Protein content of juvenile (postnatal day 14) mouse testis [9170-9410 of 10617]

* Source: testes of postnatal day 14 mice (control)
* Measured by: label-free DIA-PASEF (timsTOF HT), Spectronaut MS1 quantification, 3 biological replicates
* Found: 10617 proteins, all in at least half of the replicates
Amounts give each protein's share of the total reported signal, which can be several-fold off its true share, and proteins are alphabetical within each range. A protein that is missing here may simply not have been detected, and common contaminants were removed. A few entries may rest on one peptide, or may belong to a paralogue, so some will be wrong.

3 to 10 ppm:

* 2900026A02Rik
* Abhd5
* Acap3
* Acer3
* Acnat1/Acnat2
* Actmap
* Adam5
* Adamts2
* Adamtsl4
* Akr1c6
* Alg14
* Amd2/Amd1
* Anapc11
* Angptl4
* Ankrd16
* Aox1
* Aox2
* Apbb1
* Arhgap24
* Arhgap27
* Arhgap45
* Arhgef26
* Arid2
* Arrdc1
* Arsg
* Aurkb
* B3gntl1
* B4galt7
* B4gat1
* Bex4
* Bspry
* Btbd9
* Capn5
* Cav2
* Ccdc66
* Cdh15
* Cdr2
* Cenpt
* Cfhr2
* Cmtm6
* Coa8
* Cox7a1
* Cptp
* Crybg1
* Csnk1g2
* Cstpp1
* Cyp46a1
* Cyp4f13
* Dcc
* Dclk1
* Ddx54
* Dennd4b
* Dgcr2
* Dgcr6
* Dnaaf11
* Dnah7c
* Dnajc18
* Dnajc25
* Dpp4
* Drc1
* Dynlt2
* Eif2ak1
* Eif4a3l1
* Elf4
* Eppin
* Fam107b
* Fam3a
* Fbrsl1
* Fbxo33
* Fcf1
* Ficd
* Fli1
* Fmr1nb
* Ganc
* Gin1
* Gm11992
* Gm6871
* Gpat4
* Gpc2
* Gpr108
* Gramd4
* Grhl1
* H2-M3
* Hinfp
* Hsd3b7
* Hspb8
* Igfbp5
* Ighv1-15
* Ighv1-62-1
* Ighv1-76
* Ighv7-3
* Igkv4-63
* Igkv6-13
* Igkv8-24
* Igsf11
* Incenp
* Inhbb
* Iqcg
* Irgm1
* Irs1
* Isoc2b
* Itm2a
* Itpr2
* Kdelr1
* Kdm8
* Kdr
* Kiaa1549
* Kif21a
* Klhdc9
* Lama5
* Ldb3
* Lgals8
* Litaf
* Ly6c1
* Mafg
* Map3k10
* Marveld2
* Mdm4
* Metap1d
* Mettl23
* Mex3c
* Mfsd2a
* Mid2
* Mill2
* Msh5
* Mtfr1
* Myh3
* Nbl1
* Nop9
* Nos3
* Nphp4
* Nrip3
* Ogg1
* Oip5
* Osbpl5
* P2rx4
* P2rx7
* Panx1
* Pate7
* Pdcd7
* Pde1c
* Pdpn
* Pdss2
* Pigo
* Pitpnm1
* Pkn3
* Pld4
* Pld6
* Plxna2
* Plxnb1
* Pmel
* Polrmt
* Ppp1r35
* Prss35
* Prss44
* Prune2
* Prx
* Prxl2c
* Psen2
* Pstpip2
* Uncharacterized protein KIAA1755 homolog (Q8BWG4)
* Uncharacterized protein CXorf49 homolog (Q9D454)
* Rab27b
* Rapgefl1
* Rbm11
* Rbms3
* Rhbdd3
* Rit1
* Rnf19b
* Rnf41
* Rpp21
* Rwdd2b
* Saysd1
* Scd2
* Serpina3f
* Setdb2
* Sh3rf1
* Shc2
* Sirt6
* Slc15a4
* Slc24a3
* Slc25a40
* Slc25a46
* Slc33a1
* Slc5a3
* Socs6
* Sox6
* Spata6
* Spesp1
* Sqle
* St3gal1
* Stk36
* Stx1b
* Sult5a1
* Svep1
* Sytl2
* Taf13
* Taf1c
* Tbc1d9
* Tcea3
* Terb1
* Tesk1
* Tet2
* Tfpi
* Tgif2
* Thy1
* Tmc7
* Tmem161a
* Tmem18
* Tmem35b
* Tmem41b
* Tmem63b
* Tmod1
* Togaram1
* Tor3a
* Tox2
* Tro
* Trp53i11
* Tspan13
* Tspan8
* Tstd3
* Ttc23
* Ttyh1
* Tuft1
* Tulp4
* Uqcc5
* Urgcp
* Usp27x
* Uty
* Wasf3
* Wbp2nl
* Wnt5a
* Ybey
* Yipf2
* Zfp292
* Zfp809
* Znf672
* Znf768
* Znf771
* Zscan25
* Zswim3